**PE P-38:6**

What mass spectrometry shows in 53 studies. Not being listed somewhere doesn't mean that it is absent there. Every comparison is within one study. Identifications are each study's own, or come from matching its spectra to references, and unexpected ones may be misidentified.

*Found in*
- blood plasma (Homo sapiens) — 10 studies
- blood serum (Homo sapiens) — 5 studies
- blood plasma (Mus musculus) — 3 studies
- retina (Mus musculus) — 3 studies
- sciatic nerve (Mus musculus) — 3 studies
- Huh-7 Lok cells (Homo sapiens) — 2 studies
- kidney (Mus musculus) — 2 studies
- liver (Mus musculus) — 2 studies
- blood plasma (Rattus norvegicus) — 2 studies
- colon (Rattus norvegicus) — 2 studies
- eggs (Aedes albopictus) — 1 study
- MDA-MB-468 cells (Homo sapiens) — 1 study
- SKOV3IP1 cells (Homo sapiens) — 1 study
- Huh7 cells (Homo sapiens) — 1 study
- vitreous humor (Homo sapiens) — 1 study
- subcutaneous adipose tissue (Homo sapiens) — 1 study
- GSC 8-11 cells (Homo sapiens) — 1 study
- pancreatic cyst fluid (Homo sapiens) — 1 study
- skeletal muscle (Homo sapiens) — 1 study
- muscle (Homo sapiens) — 1 study
- BT-549 cells (Homo sapiens) — 1 study
- prostate (Homo sapiens) — 1 study
- 22Rv1 cells (Homo sapiens) — 1 study
- umbilical cord blood plasma (Homo sapiens) — 1 study
- cord blood plasma (Homo sapiens) — 1 study
- thyroid (Homo sapiens) — 1 study
- frontal cortex (Homo sapiens) — 1 study
- embryonic fibroblasts (Mus musculus) — 1 study
- embryonic stem cells (Mus musculus) — 1 study
- induced pluripotent stem cells (Mus musculus) — 1 study
- dorsal root ganglion (Mus musculus) — 1 study
- macrophages (Mus musculus) — 1 study
- skeletal muscle (Mus musculus) — 1 study
- blood serum (Mus musculus) — 1 study
- entorhinal cortex (Mus musculus) — 1 study
- primary visual cortex (Mus musculus) — 1 study
- cortical neurons (Mus musculus) — 1 study
- ear skin (Mus musculus) — 1 study
- cerebral cortex (Mus musculus) — 1 study
- feces (Mus musculus) — 1 study
- supraspinatus muscle (Rattus norvegicus) — 1 study
- distal colon (Rattus norvegicus) — 1 study
- intestinal neoplasm (Rattus norvegicus) — 1 study
- hippocampus (Rattus norvegicus) — 1 study
- cortex (Rattus norvegicus) — 1 study
- hypothalamus (Rattus norvegicus) — 1 study
- gastrocnemius muscle (Rattus norvegicus) — 1 study
- heart (Rattus norvegicus) — 1 study
- kidney (Rattus norvegicus) — 1 study
- adrenal gland (Rattus norvegicus) — 1 study
- spleen (Rattus norvegicus) — 1 study
- ovary (Rattus norvegicus) — 1 study
- lung (Rattus norvegicus) — 1 study
- small intestine (Rattus norvegicus) — 1 study
- liver (Rattus norvegicus) — 1 study
- brown adipose tissue (Rattus norvegicus) — 1 study
- white adipose tissue (Rattus norvegicus) — 1 study
- vena cava (Rattus norvegicus) — 1 study

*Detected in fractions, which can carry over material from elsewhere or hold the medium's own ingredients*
- blood plasma, HDL (Homo sapiens) — 1 study
- frontal cortex, extracellular vesicles (Homo sapiens) — 1 study
- gastrocnemius muscle, mitochondria (Rattus norvegicus) — 1 study

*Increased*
- colon of rats; fish oil vs control: 2.5-fold (n=3)
- colon of rats; fish oil vs no fish oil, both with AOM: 2.2-fold (n=3)
- distal colon of rats; fish oil vs no fish oil, without tumor: 2.2-fold (n=3)
- distal colon of rats; fish oil vs no fish oil, with tumor: 1.9-fold (n=3)
- feces of female C57BL/6J mice bearing subcutaneous tumors; high-cellulose purified diet with 8% inulin vs low-fiber purified diet, both with anti-PD-1: 4.2-fold (n=6)

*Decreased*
- plasma of 36-week-old non-obese diabetic (NOD) mice; diabetic (type 1 diabetes) vs non-diabetic: 2-fold (n=30)
- left supraspinatus muscle of rats; 10 days after rotator cuff tear vs before tear: 1.5-fold (n=5)
- left supraspinatus muscle of rats; 30 days after rotator cuff tear vs before tear: 1.8-fold (n=5)
- left supraspinatus muscle of rats; 60 days after rotator cuff tear vs before tear: 1.6-fold (n=5)